Proteome of testes from Wolbachia wAlbB-infected Aedes aegypti mosquitoes (rows 1–168 of 2363)

Testes were dissected from adult males of an Aedes aegypti line carrying the Wolbachia strain wAlbB. The line was made by moving egg cytoplasm from Aedes albopictus into Ae. aegypti eggs. wAlbB causes cytoplasmic incompatibility: sperm from infected males fail to produce viable offspring with uninfected females. The study asked whether the wAlbB CI factor proteins made during sperm development are carried into the embryo.

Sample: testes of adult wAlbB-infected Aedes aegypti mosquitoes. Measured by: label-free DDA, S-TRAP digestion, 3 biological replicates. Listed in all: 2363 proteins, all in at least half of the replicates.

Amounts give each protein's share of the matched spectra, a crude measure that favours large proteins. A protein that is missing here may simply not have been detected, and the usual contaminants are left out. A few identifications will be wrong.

| Rank | Gene name | Protein id | Protein | Share (%) | Found in |
| --- | --- | --- | --- | --- | --- |
| 1 | 5565921 | Q17NG8 | Alpha-1,4 glucan phosphorylase | 0.59 | 3/3 |
| 2 | B2t | Q0PHP3 | Tubulin beta chain | 0.56 | 3/3 |
| 3 | 5565405 | A0A903UYI8 | Heat shock protein 83 | 0.54 | 3/3 |
| 4 | 5575238 | A0A1S4FUH2 | Heat shock protein 83 | 0.54 | 3/3 |
| 5 | 5566099 | A0A6I8TGL5 | Uncharacterized protein | 0.51 | 3/3 |
| 6 | 5568814 | A0A1S4EY19 | Fatty acid synthase | 0.51 | 3/3 |
| 7 | 110678734 | Q1HQZ5 | Heat shock cognate 70 | 0.49 | 3/3 |
| 8 | 5576244 | Q17GX9 | Tubulin beta chain | 0.48 | 3/3 |
| 9 | 5566990 | A0A6I8U458 | Myosin heavy chain | 0.47 | 3/3 |
| 10 | 5570505 | A0A1S4EYP3 | Uncharacterized protein | 0.47 | 3/3 |
| 11 | 5572254 | Q16V52 | Pyruvate carboxylase | 0.46 | 3/3 |
| 12 | 5568426 | Q174N2 | Delta-1-pyrroline-5-carboxylate synthase | 0.41 | 3/3 |
| 13 | 5565266 | Q0IFK9 | RRM domain-containing protein | 0.39 | 3/3 |
| 14 | 5565428 | A0A6I8T3I9 | Uncharacterized protein | 0.39 | 3/3 |
| 15 | 5580315 | Q16KR4 | Aconitate hydratase, mitochondrial | 0.37 | 3/3 |
| 16 | 5572509 | Q16UP5 | Glycogen debranching enzyme | 0.36 | 3/3 |
| 17 | myo-sex | W0FUL2 | Myosin heavy chain | 0.34 | 3/3 |
| 18 | 5575032 | Q16PM9 | Heat shock protein 60 | 0.32 | 3/3 |
| 19 | 5575790 | A0A6I8TEC3 | Sodium/potassium-transporting ATPase subunit alpha | 0.31 | 3/3 |
| 20 | 5567374 | Q177S3 | arginine kinase | 0.3 | 3/3 |
| 21 | 23687516 | Q1HR88 | Elongation factor 1-alpha | 0.3 | 3/3 |
| 22 | 5574526 | A0A8W7I250 | Actin | 0.28 | 3/3 |
| 23 | 5575914 | Q1HRQ7 | ATP synthase subunit alpha | 0.27 | 3/3 |
| 24 | 5576214 | Q17H12 | ATP synthase subunit beta | 0.26 | 3/3 |
| 25 | 5577999 | A0A1S4F4H1 | ATP synthase subunit beta | 0.26 | 3/3 |
| 26 | 5564921 | A0A8W7HDE5 | Tr-type G domain-containing protein | 0.26 | 3/3 |
| 27 | 5571832 | Q17KG3 | Uncharacterized protein | 0.25 | 3/3 |
| 28 | 5565441 | Q1HR78 | Protein disulfide-isomerase | 0.25 | 3/3 |
| 29 | AAEL000109 | Q17Q32 | Enolase-phosphatase E1 | 0.25 | 3/3 |
| 30 | 110681150 | A0A903VP00 | Enolase-phosphatase E1 | 0.25 | 3/3 |
| 31 | 5565155 | Q17C87 | Uncharacterized protein | 0.25 | 3/3 |
| 32 | 5579853 | A0A903U4W7 | Spectrin beta chain | 0.25 | 3/3 |
| 33 | 5575043 | A0A6I8THH2 | Uncharacterized protein | 0.25 | 3/3 |
| 34 | 5568211 | Q1HR53 | Tubulin alpha chain | 0.25 | 3/3 |
| 35 | 110680504 | A0A903VQ09 | RRM domain-containing protein | 0.25 | 3/3 |
| 36 | 5567790 | A0A6I8T2X0 | Enolase-phosphatase E1 | 0.25 | 3/3 |
| 37 | 23687735 | A0A6I8TSV1 | Uncharacterized protein | 0.25 | 3/3 |
| 38 | 5577489 | Q16JS3 | Tubulin alpha chain | 0.24 | 3/3 |
| 39 | 5567031 | Q178U8 | Fructose-bisphosphate aldolase | 0.24 | 3/3 |
| 40 | 110679353 | A0A6I8U652 | Uncharacterized protein | 0.24 | 3/3 |
| 41 | 5576245 | A0A1S4F2Y4 | Tubulin beta chain | 0.24 | 3/3 |
| 42 | 5565544 | Q1HRU0 | ADP/ATP translocase | 0.24 | 3/3 |
| 43 | 5568948 | A0A903UA01 | AAA+ ATPase domain-containing protein | 0.24 | 3/3 |
| 44 | 5567854 | A0A6I8U7E0 | Uncharacterized protein | 0.23 | 3/3 |
| 45 | 5572923 | A0A6I8TIN5 | enoyl-CoA hydratase | 0.23 | 3/3 |
| 46 | 110680223 | Q1HR69 | Heat shock cognate 70 | 0.23 | 3/3 |
| 47 | 5565755 | Q3ZDP2 | RNA helicase | 0.23 | 3/3 |
| 48 | 5565955 | Q17B45 | Tubulin beta chain | 0.23 | 3/3 |
| 49 | 5573545 | Q16SH1 | vesicle-fusing ATPase | 0.22 | 3/3 |
| 50 | 5578156 | A0A8W7I8M7 | Ubiquitin-ribosomal protein eS31 fusion protein | 0.22 | 3/3 |
| 51 | 5572644 | Q1HR57 | Mitochondrial porin | 0.22 | 3/3 |
| 52 | 5565246 | A0A6I8TQA0 | glutamate synthase (NADH) | 0.22 | 3/3 |
| 53 | 5573623 | Q16SE5 | 1,4-alpha-glucan branching enzyme | 0.22 | 3/3 |
| 54 | 5579172 | A0A903TYU3 | Ubiquitin-like domain-containing protein | 0.22 | 3/3 |
| 55 | 5578916 | A0A1S4F5X6 | Glutamate dehydrogenase | 0.22 | 3/3 |
| 56 | 5568292 | Q175A4 | 2-oxoglutarate dehydrogenase, mitochondrial | 0.22 | 3/3 |
| 57 | 5577392 | A0A6I8U939 | Dynein beta chain, ciliary | 0.21 | 3/3 |
| 58 | 5571044 | A0A1S4FKJ6 | Laminin A chain | 0.21 | 3/3 |
| 59 | 5568007 | Q176D3 | Uncharacterized protein | 0.2 | 3/3 |
| 60 | 5572409 | A0A6I8TSL0 | Uncharacterized protein | 0.2 | 3/3 |
| 61 | 110677952 | A0A6I8U913 | Isocitrate dehydrogenase | 0.2 | 3/3 |
| 62 | 5577323 | Q17PD1 | Uncharacterized protein | 0.2 | 3/3 |
| 63 | 5575826 | A0A6I8TLW0 | Tubulin alpha chain | 0.2 | 3/3 |
| 64 | 5566800 | A0A6I8TBT6 | ethanolamine-phosphate cytidylyltransferase | 0.2 | 3/3 |
| 65 | 5571397 | Q1HQV5 | Mitochondrial aldehyde dehydrogenase | 0.19 | 3/3 |
| 66 | 23687432 | A0A1S4G522 | A kinase anchor protein | 0.19 | 3/3 |
| 67 | 5580250 | Q16LS0 | Uncharacterized protein | 0.19 | 3/3 |
| 68 | 5570243 | Q4F6X0 | 40S ribosomal protein S3 | 0.19 | 3/3 |
| 69 | 5574404 | Q16QZ7 | 14-3-3 protein epsilon | 0.19 | 3/3 |
| 70 | 5566236 | A0A6I8TBV7 | Uncharacterized protein | 0.18 | 3/3 |
| 71 | 5573374 | A0A8W7HZK6 | glutamate dehydrogenase | 0.18 | 3/3 |
| 72 | 5565156 | Q17C86 | Uncharacterized protein | 0.18 | 3/3 |
| 73 | 5580074 | A0A6I8T510 | 5-formyltetrahydrofolate cyclo-ligase | 0.18 | 3/3 |
| 74 | 5565954 | Q17B47 | Uncharacterized protein | 0.18 | 3/3 |
| 75 | 5567647 | A0A6I8U5P4 | Uncharacterized protein | 0.18 | 3/3 |
| 76 | 5573854 | Q16S00 | DNA-(apurinic or apyrimidinic site) endonuclease | 0.18 | 3/3 |
| 77 | 5580194 | A0A6I8T6J3 | Uncharacterized protein | 0.18 | 3/3 |
| 78 | GDH | Q2KQ98 | glutamate dehydrogenase | 0.18 | 3/3 |
| 79 | 5565629 | A0A903V013 | Pyruvate kinase | 0.18 | 3/3 |
| 80 | 5571596 | A0A6I8THM1 | arginine kinase | 0.18 | 3/3 |
| 81 | 5568625 | A0A6I8TET5 | Cysteinylglycine-S-conjugate dipeptidase | 0.18 | 3/3 |
| 82 | 5565366 | Q17BX4 | Very long-chain specific acyl-CoA dehydrogenase, mitochondrial | 0.18 | 3/3 |
| 83 | 5574648 | Q16QH0 | Elongation factor 1-gamma | 0.17 | 3/3 |
| 84 | 5570819 | A0A6I8TGJ1 | CD109 antigen | 0.17 | 3/3 |
| 85 | 5564509 | A0A6I8T9C7 | ATP-citrate synthase | 0.17 | 3/3 |
| 86 | VhaA | O16109 | V-type proton ATPase catalytic subunit A | 0.17 | 3/3 |
| 87 | 5578293 | A0A6I8U540 | Clathrin heavy chain | 0.17 | 3/3 |
| 88 | 5573211 | Q1HR66 | Polyadenylate-binding protein | 0.17 | 3/3 |
| 89 | 110676038 | A0A6I8TN69 | Uncharacterized protein | 0.17 | 3/3 |
| 90 | 5573673 | A0A6I8TU49 | Enoyl reductase (ER) domain-containing protein | 0.16 | 3/3 |
| 91 | 5576841 | Q16KZ2 | Heat shock protein 83 | 0.16 | 3/3 |
| 92 | 5578459 | Q17P27 | T-complex protein 1 subunit eta | 0.16 | 3/3 |
| 93 | 5572840 | Q16U15 | T-complex protein 1 subunit gamma | 0.16 | 3/3 |
| 94 | 5566725 | A0A1S4FB16 | UTP--glucose-1-phosphate uridylyltransferase | 0.16 | 3/3 |
| 95 | 110681562 | A0A6I8TZ72 | Heat shock protein 70 B2 | 0.15 | 3/3 |
| 96 | 5566596 | Q17N85 | E1 ubiquitin-activating enzyme | 0.15 | 3/3 |
| 97 | 5566298 | Q1HQW5 | Isocitrate dehydrogenase | 0.15 | 3/3 |
| 98 | 5567037 | A0A1S4FBM2 | Malic enzyme | 0.15 | 3/3 |
| 99 | 110676139 | A0A6I8U9C1 | Heat shock 70 kDa protein cognate 4 | 0.15 | 3/3 |
| 100 | 5566485 | Q17A27 | Multifunctional fusion protein | 0.15 | 3/3 |
| 101 | 5570509 | A0A1S4EYS5 | Protein disulfide-isomerase | 0.15 | 3/3 |
| 102 | UGP | Q58I82 | UTP--glucose-1-phosphate uridylyltransferase | 0.15 | 3/3 |
| 103 | 110679365 | A0A6I8U162 | Eukaryotic translation initiation factor 4 gamma 3 | 0.15 | 3/3 |
| 104 | 5574040 | A0A1S4FRJ7 | Uncharacterized protein | 0.15 | 3/3 |
| 105 | 5569740 | A0A6I8U203 | FERM domain-containing protein | 0.15 | 3/3 |
| 106 | 23687536 | J9HFH4 | RRM domain-containing protein | 0.15 | 3/3 |
| 107 | 5579472 | A0A1S4FHA0 | T-complex protein 1 subunit beta | 0.15 | 3/3 |
| 108 | 5572750 | A0A903UJK6 | phosphoglucomutase (alpha-D-glucose-1,6-bisphosphate-dependent) | 0.15 | 3/3 |
| 109 | 5578926 | Q0IG02 | Acetyl-CoA hydrolase | 0.15 | 3/3 |
| 110 | 5572167 | A0A6I8U283 | Calponin-homology (CH) domain-containing protein | 0.15 | 3/3 |
| 111 | 5564415 | A0A1S4G1P4 | Glycine cleavage system P protein | 0.15 | 3/3 |
| 112 | 5577893 | J9HGP0 | Catalase | 0.15 | 3/3 |
| 113 | 5576362 | A0A6I8T5U5 | RRM domain-containing protein | 0.15 | 3/3 |
| 114 | AAEL002956 | Q17GM7 | Probable citrate synthase 1, mitochondrial | 0.15 | 3/3 |
| 115 | AAEL011789 | Q16P20 | Probable citrate synthase 2, mitochondrial | 0.15 | 3/3 |
| 116 | 5572547 | A0A1S4FNL0 | alanine transaminase | 0.15 | 3/3 |
| 117 | 5564469 | Q16GA1 | Medium-chain specific acyl-CoA dehydrogenase, mitochondrial | 0.14 | 3/3 |
| 118 | 5563787 | A0A1S4F616 | Uncharacterized protein | 0.14 | 3/3 |
| 119 | 5573778 | Q17PM3 | Staphylococcal nuclease domain-containing protein | 0.14 | 3/3 |
| 120 | mAAT | Q5K6H3 | Aspartate aminotransferase | 0.14 | 3/3 |
| 121 | 5566847 | A0A1S4EWZ3 | Ubiquitin-like domain-containing protein | 0.14 | 2/3 |
| 122 | 5570233 | A0A1S4FIY1 | Malate dehydrogenase, mitochondrial | 0.14 | 3/3 |
| 123 | 5576478 | A0A1S4F345 | 26S proteasome non-ATPase regulatory subunit 1 | 0.14 | 3/3 |
| 124 | 5563554 | A0A6I8T2V8 | AAA+ ATPase domain-containing protein | 0.14 | 3/3 |
| 125 | rept | Q16TA2 | RuvB-like helicase 2 | 0.14 | 3/3 |
| 126 | 110678344 | A0A6I8U3F1 | Myosin heavy chain | 0.14 | 3/3 |
| 127 | 23687721 | J9HYQ9 | Elongation factor 1-alpha | 0.14 | 3/3 |
| 128 | 5564161 | Q17DL1 | Stress-induced-phosphoprotein 1 | 0.14 | 3/3 |
| 129 | 5572681 | A0A6I8TK86 | Apolipophorins | 0.14 | 3/3 |
| 130 | 5576765 | A0A1S4FXE3 | T-complex protein 1 subunit theta | 0.14 | 3/3 |
| 131 | A0A903VWH7 | A0A903VWH7 | Uncharacterized protein | 0.13 | 3/3 |
| 132 | 5569067 | Q17LY0 | Alanine--tRNA ligase | 0.13 | 3/3 |
| 133 | 5574197 | Q17IM1 | acetyl-CoA C-acyltransferase | 0.13 | 3/3 |
| 134 | 5576001 | A0A1S4FW12 | RRM domain-containing protein | 0.13 | 3/3 |
| 135 | 5576082 | Q16MG5 | Peptidase M24 domain-containing protein | 0.13 | 3/3 |
| 136 | 5568587 | A0A6I8T499 | Ubiquitin carboxyl-terminal hydrolase | 0.13 | 3/3 |
| 137 | 5576840 | A0A1S4FX57 | Bifunctional purine biosynthesis protein ATIC | 0.13 | 3/3 |
| 138 | 5574516 | Q16QS3 | Phosphate carrier protein, mitochondrial | 0.13 | 3/3 |
| 139 | 5574515 | Q1HQX9 | Mitochondrial phosphate carrier protein | 0.13 | 3/3 |
| 140 | 5572730 | A0A1S4FNY8 | MICOS complex subunit MIC60 | 0.13 | 3/3 |
| 141 | 5567071 | A0A6I8U6N0 | Bifunctional glutamate/proline--tRNA ligase | 0.13 | 3/3 |
| 142 | 5568521 | A0A1S4FF23 | Dihydrolipoyl dehydrogenase | 0.13 | 3/3 |
| 143 | 5576501 | A0A1S4FWT8 | NADH-ubiquinone oxidoreductase 75 kDa subunit, mitochondrial | 0.13 | 3/3 |
| 144 | 5568526 | Q174C6 | T-complex protein 1 subunit zeta | 0.13 | 3/3 |
| 145 | 5573124 | A0A1S4F0F3 | Peptidase M14 carboxypeptidase A domain-containing protein | 0.13 | 3/3 |
| 146 | 5565869 | Q16EV7 | Proteasome subunit alpha type | 0.13 | 3/3 |
| 147 | 5566087 | Q1HR50 | DNAJ chaperone | 0.13 | 3/3 |
| 148 | 5576950 | Q16KQ6 | Rab GDP dissociation inhibitor | 0.13 | 3/3 |
| 149 | 5566123 | A0A6I8T7R7 | Uncharacterized protein | 0.12 | 3/3 |
| 150 | 14-3-3zeta | Q1HR36 | 14-3-3 protein zeta | 0.12 | 3/3 |
| 151 | 5577947 | A0A1S4FZI4 | Proline dehydrogenase | 0.12 | 3/3 |
| 152 | 5578743 | A0A6I8T892 | Uncharacterized protein | 0.12 | 3/3 |
| 153 | 5578794 | Q17EQ5 | Uncharacterized protein | 0.12 | 3/3 |
| 154 | 110678205 | A0A6I8U2Q5 | Histone H4 | 0.12 | 3/3 |
| 155 | 110678230 | A0A6I8U427 | Histone H4 | 0.12 | 3/3 |
| 156 | 110678229 | A0A6I8U625 | Histone H4 | 0.12 | 3/3 |
| 157 | 110677926 | A0A6I8T3I8 | Histone H4 | 0.12 | 3/3 |
| 158 | 5578499 | Q16IE4 | Histone H4 | 0.12 | 3/3 |
| 159 | 5578471 | A0A903VQ90 | Histone H4 | 0.12 | 3/3 |
| 160 | 5578467 | A0A903VI98 | Histone H4 | 0.12 | 3/3 |
| 161 | 5576054 | A0A6I8TNI7 | Band 7 domain-containing protein | 0.12 | 3/3 |
| 162 | 5580259 | Q1HR81 | Ribosomal protein L7 | 0.12 | 3/3 |
| 163 | 5568471 | A0A6I8TEM3 | 14-3-3 protein zeta | 0.12 | 3/3 |
| 164 | 110678659 | A0A6I8U0W3 | Kazal-like domain-containing protein | 0.12 | 3/3 |
| 165 | 5578532 | Q16IA8 | Electron transfer flavoprotein subunit alpha | 0.12 | 3/3 |
| 166 | 5565931 | A0A903VNA7 | Electron transfer flavoprotein subunit beta | 0.12 | 3/3 |
| 167 | 5578090 | A0A6I8T7Y3 | Uncharacterized protein | 0.12 | 3/3 |
| 168 | 5565677 | A0A1S4G351 | Uncharacterized protein | 0.12 | 3/3 |

A testis-specific beta-tubulin (B2t) ranks near the top, along with heat shock protein 83, glycogen phosphorylase and mitochondrial ATP synthase subunits, which fits actively developing germ cells. Myosin heavy chain and arginine kinase are also prominent, probably from muscle around the testes or from attached reproductive tract tissue.